## Potassium voltage-gated channel subfamily A member 1 (Kcna1) in Mus musculus

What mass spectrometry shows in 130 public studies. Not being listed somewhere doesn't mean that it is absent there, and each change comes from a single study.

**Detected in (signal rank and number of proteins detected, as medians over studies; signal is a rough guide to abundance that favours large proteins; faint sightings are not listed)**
- spinal cord | rank 730 of 3300 (4 studies, 410 to 1500)
- cerebellum | rank 1200 of 6000 (9 studies, middle half 1100 to 1600)
- striatum | rank 1300 of 6100 (6 studies, 630 to 2400)
- brainstem | rank 1200 of 5000 (2 studies, 560 to 1900)
- hippocampus | rank 1400 of 4800 (31 studies, middle half 1300 to 1800)
- dentate gyrus | rank 1300 of 3800 (2 studies, 1100 to 1500)
- brain | rank 1600 of 5800 (31 studies, middle half 950 to 2400)
- sciatic nerve | rank 1800 of 6700 (4 studies, 1100 to 2300)
- hypothalamus | rank 1700 of 6200 (4 studies, 1300 to 3200)
- corpus callosum | rank 1600 of 5100 (2 studies, 670 to 2500)
- cortex | rank 1700 of 5400 (2 studies, 1300 to 2100)
- forebrain | rank 2000 of 7600 (1 study)
- cerebral cortex | rank 1900 of 6500 (10 studies, middle half 1300 to 2300)
- Purkinje cells | rank 1200 of 2600 (1 study)
- thalamus | rank 2200 of 8800 (1 study)
- dorsal root ganglion | rank 2200 of 7900 (3 studies, 850 to 2800)
- frontal cortex | rank 2000 of 5400 (2 studies, 1000 to 2900)
- astrocytes | rank 2200 of 6200 (1 study)
- ventral tegmental area | rank 1600 of 3200 (1 study)
- hippocampal CA pyramidal cell layer | rank 1700 of 3800 (1 study)
- hippocampal neurons | rank 2800 of 8000 (1 study)
- prefrontal cortex | rank 2600 of 6200 (3 studies, 1800 to 2800)
- mixed forebrain culture | rank 2000 of 3300 (1 study)
- cultured hippocampal neurons | rank 2300 of 4400 (1 study)
- primary neurons | rank 3400 of 9200 (1 study)
- kidney | rank 3900 of 11000 (1 study)
- hippocampal graft (Homo sapiens with Mus musculus) | rank 3400 of 7600 (1 study)
- dentate gyrus granule cell layer | rank 2500 of 3700 (1 study)
- retina | rank 4400 of 7700 (1 study)

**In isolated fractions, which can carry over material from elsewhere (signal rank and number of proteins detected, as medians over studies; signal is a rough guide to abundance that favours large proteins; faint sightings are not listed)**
- brain and spinal cord, myelin | rank 200 of 4400 (1 study)
- spinal cord, insoluble fraction | rank 300 of 3800 (1 study)
- brain, membranes | rank 330 of 3900 (3 studies, 270 to 520)
- striatum, synaptosomes | rank 490 of 7800 (1 study)
- brain, myelin | rank 230 of 1600 (1 study)
- striatum synaptosomes, synaptosomes | rank 320 of 2500 (1 study)
- brain, extracellular vesicles | rank 340 of 1300 (3 studies, 260 to 760)
- cerebral cortex, synaptosomes | rank 1100 of 6400 (2 studies, 1000 to 1100)
- hippocampus, synaptosomes | rank 1000 of 5000 (3 studies, 840 to 1100)
- cerebral cortex, synaptoneurosomes | rank 1500 of 8600 (1 study)
- cerebral cortex, cytosol | rank 2300 of 8200 (1 study)

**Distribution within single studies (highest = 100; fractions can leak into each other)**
- brain 100, liver 31, kidney 19
- brain 100, liver 32, kidney 28
- brain 100, spleen 7
- dorsal spinal cord 100, sciatic nerve 59, dorsal root ganglion 35
- cerebellum 100, tectum 94, striatum 71, septum 60, down to olfactory bulb 30

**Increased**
- 4 weeks vs 1 week of age [brain of C57BL/6J mice]: 5.6-fold (n=9)

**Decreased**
- lysolecithin lesion at 14 dpi vs no injection [corpus callosum of mice]: 1.6-fold (n=5)
- spared nerve injury vs sham surgery, 14 days after [sciatic nerve of 4-week-old male mice]: 1.5-fold (n=6)

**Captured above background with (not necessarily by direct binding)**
- astrocyte TurboID endfoot pull-down vs tdTomato control pull-down, both PBS-injected [streptavidin pull-downs of biotinylated proteins from isolated cortical blood vessels of adult mice with astrocyte-specific AAV expression]: 3.5-fold (n=3)
- astrocyte TurboID endfoot pull-down vs tdTomato control pull-down, both LPS-injected [streptavidin pull-downs of biotinylated proteins from isolated cortical blood vessels of adult mice with astrocyte-specific AAV expression]: 3.3-fold (n=3)
- photosensitizer compound 2 vs control compound [cerebellum homogenates of 5-week-old mice]: 4.5-fold (n=3)
- CNTNAP2 BioID pull-down vs luciferase BioID control [BioID streptavidin pull-downs from cultured mouse cortical neurons]: 2.4-fold (n=3)
- Advillin-Cre TurboID vs Cre-negative control, both given biotin water [streptavidin pull-downs from L3-L5 dorsal root ganglia of adult mice fed biotin water]: quantified only in TurboID neurons (n=8)
- PSD95 intrabody-TurboID vs control TurboID, wild-type mice, 1 month [biotinylated proteins captured from hippocampal CA1 pyramidal neurons of mice]: 2.6-fold (n=4)
- PSD95 intrabody-TurboID vs control TurboID, AppNL-G-F mice, 1 month [biotinylated proteins captured from hippocampal CA1 pyramidal neurons of mice]: 2.5-fold (n=4)
- PSD95 intrabody-TurboID vs control TurboID, wild-type mice, 6 months [biotinylated proteins captured from hippocampal CA1 pyramidal neurons of mice]: 2.7-fold (n=4)
- PSD95 intrabody-TurboID vs control TurboID, AppNL-G-F mice, 6 months [biotinylated proteins captured from hippocampal CA1 pyramidal neurons of mice]: 2.4-fold (n=4); this study has 2 more such comparisons
- PSD95-FLAG pull-down vs no-FLAG control [anti-FLAG pull-downs from hippocampus of P150 mice]: 29-fold (n=3)
- PSD-targeted TurboID vs no TurboID [streptavidin pull-downs from somatosensory cortex of Tlx3-Cre mice (layer 5 IT neurons)]: 3-fold (n=2)
- PSD-targeted TurboID vs cytoplasmic TurboID [streptavidin pull-downs from somatosensory cortex of Tlx3-Cre mice (layer 5 IT neurons)]: 2.6-fold (n=3)
- PSD-targeted TurboID vs no TurboID [streptavidin pull-downs from somatosensory cortex of Sim1-Cre mice (layer 5 PT neurons)]: 3.1-fold (n=2)
- PSD-targeted TurboID vs cytoplasmic TurboID [streptavidin pull-downs from somatosensory cortex of Sim1-Cre mice (layer 5 PT neurons)]: 2.2-fold (n=3)

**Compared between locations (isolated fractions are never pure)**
- isolated brain endothelial cells vs full brain tissue [Mus musculus]: 16-fold lower (n=4)
- cerebellum vs frontal cortex [Mus musculus]: 1.7-fold higher (n=8)
- dentate gyrus granule cells vs CA pyramidal cells [Mus musculus]: 2-fold lower (n=2)
- dorsal spinal cord vs dorsal root ganglia [Mus musculus]: 2.9-fold higher (n=6)
- kidney vs brain [Mus musculus]: 5.4-fold lower (n=2)
- kidney vs brain [Mus musculus]: 3.6-fold lower (n=2)
- liver vs brain [Mus musculus]: 3.2-fold lower (n=2)